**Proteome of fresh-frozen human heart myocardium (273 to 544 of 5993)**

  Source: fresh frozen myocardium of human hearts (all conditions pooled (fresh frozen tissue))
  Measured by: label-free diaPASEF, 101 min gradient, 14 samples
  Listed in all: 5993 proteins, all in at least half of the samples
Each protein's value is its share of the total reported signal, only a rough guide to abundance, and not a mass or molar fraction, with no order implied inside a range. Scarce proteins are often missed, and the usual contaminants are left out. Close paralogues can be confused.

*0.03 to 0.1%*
ABHD10 [Q9NUJ1]; ACADS [P16219]; ACO1 [P21399]; ACOT1 [Q86TX2]; ACOT13 [Q9NPJ3]; ACOT9 [Q9Y305]; ACSS1 [Q9NUB1]; ACTN1 [P12814]; ADH1A [P07327]; ADH1C [P00326]; ADH5 [P11766]; ADIPOQ [Q15848]; AGT [P01019]; AHCY [P23526]; AHNAK [Q09666]; AKR1B1 [P15121]; ALDH1A1 [P00352]; ALDH4A1 [P30038]; ALDH6A1 [Q02252]; ALDH9A1 [P49189]; AMBP [P02760]; ANXA1 [P04083].
ANXA11 [P50995]; ANXA5 [P08758]; ANXA7 [P20073]; APOO [Q9BUR5]; APOOL [Q6UXV4]; ARF1 [P84077]; ARF4 [P18085]; ARHGDIA [P52565]; ARL6IP5 [O75915]; ATP1A2 [P50993]; ATP1B1 [P05026]; ATP5F1E/ATP5F1EP2 [P56381]; ATP5ME [P56385]; AZGP1 [P25311]; BCAT2 [O15382]; BDH1 [Q02338]; BGN [P21810]; BLVRB [P30043]; BSG [P35613]; CALR [P27797]; CAMK2D [Q13557]; CANX [P27824].
CAPZA2 [P47755]; CAT [P04040]; CAVIN2 [O95810]; CCT5 [P48643]; CD36 [P16671]; CDH13 [P55290]; CDH2 [P19022]; CFL1 [P23528]; CFL2 [Q9Y281]; CISD1 [Q9NZ45]; CLTC [Q00610]; CLU [P10909]; CMBL [Q96DG6]; COL18A1 [P39060]; COL4A2 [P08572]; COQ8A [Q8NI60]; COQ9 [O75208]; COX6B1 [P14854]; COX6C [P09669]; CP [P00450]; CPT1B [Q92523]; CRAT [P43155].
CRYZ [Q08257]; CSTB [P04080]; CTNNA3 [Q9UI47]; CTSB [P07858]; CYB5B [O43169]; CYB5R1 [Q9UHQ9]; CYB5R3 [P00387]; CYP2U1 [Q7Z449]; DBT [P11182]; DCN [P07585]; DCXR [Q7Z4W1]; DDT [P30046]; DGLUCY [Q7Z3D6]; DMD [P11532]; DPT [Q07507]; DPYSL2 [Q16555]; DSP [P15924]; DYNLL1 [P63167]; ECI2 [O75521]; EEF1A1 [P68104]; EEF2 [P13639]; EHD2 [Q9NZN4].
EHD4 [Q9H223]; EIF4A1 [P60842]; EPDR1 [Q9UM22]; ESD [P10768]; ETFDH [Q16134]; FABP1 [P07148]; FAM162A [Q96A26]; FBLN5 [Q9UBX5]; FKBP1A [P62942]; FKBP2 [P26885]; FLNA [P21333]; FN1 [P02751]; FTL [P02792]; FUNDC2 [Q9BWH2]; GBE1 [Q04446]; GCSH [P23434]; GDI2 [P50395]; GLO1 [Q04760]; GLRX [P35754]; GLUD1 [P00367]; GNAS [Q5JWF2]; GNB1 [P62873].
GPD1L [Q8N335]; GPX3 [P22352]; GSTK1 [Q9Y2Q3]; GSTM2 [P28161]; GYG1 [P46976]; GYS1 [P13807]; H1-0 [P07305]; H3-3A [P84243]; HBG2 [P69892]; HIBADH [P31937]; HIGD1A [Q9Y241]; HINT3 [Q9NQE9]; HNRNPA1 [P09651]; HPX [P02790]; HSD17B10 [Q99714]; HSP90AB1 [P08238]; HSP90B1 [P14625]; HSPB2 [Q16082]; IDH3B [O43837]; IGHG3 [P01860]; IGHG4 [P01861]; IGHV4-39 [P01824].
IGKV2D-29 [A0A075B6S2]; IGKV3-20 [P01619]; IGKV4-1 [P06312]; IGLV3-9 [A0A075B6K5]; IMPA1 [P29218]; ISOC1 [Q96CN7]; ITIH3 [Q06033]; ITIH4 [Q14624]; IVD [P26440]; JUP [P14923]; KGD4 [P82909]; KNG1 [P01042]; LAMA2 [P24043]; LAMB1 [P07942]; LAMB2 [P55268]; LAP3 [P28838]; LGALS3 [P17931]; LYZ [P61626]; MCCC1 [Q96RQ3]; MCCC2 [Q9HCC0]; MFAP4 [P55083]; MLYCD [O95822].
MPC2 [O95563]; MSN [P26038]; MT-ND1 [P03886]; MT-ND2 [P03891]; MT-ND5 [P03915]; MTX2 [O75431]; MYL12B [O14950]; MYL6 [P60660]; MYL9 [P24844]; MYOF [Q9NZM1]; NDUFA11 [Q86Y39]; NDUFA12 [Q9UI09]; NDUFA5 [Q16718]; NDUFA6 [P56556]; NDUFA7 [O95182]; NDUFA8 [P51970]; NDUFAB1 [O14561]; NDUFB1 [O75438]; NDUFB11 [Q9NX14]; NDUFB4 [O95168]; NDUFB7 [P17568]; NDUFB8 [O95169].
NDUFC2 [O95298]; NDUFS4 [O43181]; NDUFS5 [O43920]; NDUFS6 [O75380]; NEBL [O76041]; NID1 [P14543]; NID2 [Q14112]; NIPSNAP2 [O75323]; NIPSNAP3B [Q9BS92]; NME1 [P15531]; NME2 [P22392]; ORM2 [P19652]; PARP1 [P09874]; PCBD1 [P61457]; PCMT1 [P22061]; PDHX [O00330]; PDIA3 [P30101]; PDLIM1 [O00151]; PFKL [P17858]; PFKP [Q01813]; PGAM1 [P18669]; PHPT1 [Q9NRX4].
PKP2 [Q99959]; PLEC [Q15149]; PLGRKT [Q9HBL7]; POSTN [Q15063]; PPA2 [Q9H2U2]; PPIF [P30405]; PPP1CB [P62140]; PPP2R1A [P30153]; PRELP [P51888]; PRKACA [P17612]; PRKAR1A [P10644]; PSAP [P07602]; PSMA4 [P25789]; PSMA7 [O14818]; PSMB2 [P49721]; PSMB5 [P28074]; PTGES2 [Q9H7Z7]; RAB10 [P61026]; RAB1A [P62820]; RAB5C [P51148]; RAN [P62826]; RAP1A [P62834].
RNH1 [P13489]; RPL13A [P40429]; RPL18 [Q07020]; RPL23A [P62750]; RPL7A [P62424]; RPL8 [P62917]; RPLP2 [P05387]; RPS13 [P62277]; RPS16 [P62249]; RPS28 [P62857]; RPS3 [P23396]; RPS6 [P62753]; RPS7 [P62081]; S100A10 [P60903]; S100A4 [P26447]; S100A6 [P06703]; S100A9 [P06702]; SDHC [Q99643]; SELENBP1 [Q13228]; SLC25A5 [P05141]; SLC27A1 [Q6PCB7]; SLC4A1 [P02730].
SLMAP [Q14BN4]; SMYD1 [Q8NB12]; SORBS1 [Q9BX66]; SPTAN1 [Q13813]; SPTBN1 [Q01082]; STOML2 [Q9UJZ1]; SYNM [O15061]; TAGLN [Q01995]; TAGLN2 [P37802]; TALDO1 [P37837]; TCAP [O15273]; TGFBI [Q15582]; TINAGL1 [Q9GZM7]; TMOD1 [P28289]; TNS1 [Q9HBL0]; TPM3 [P06753]; TPP1 [O14773]; TPP2 [P29144]; TST [Q16762]; TTR [P02766]; TUBA4A [P68366]; UBA1 [P22314].
UBA3 [Q8TBC4]; UQCR10 [Q9UDW1]; UQCRH [P07919]; VTN [P04004]; WARS1 [P23381]; WDR1 [O75083]; YWHAB [P31946]; YWHAQ [P27348].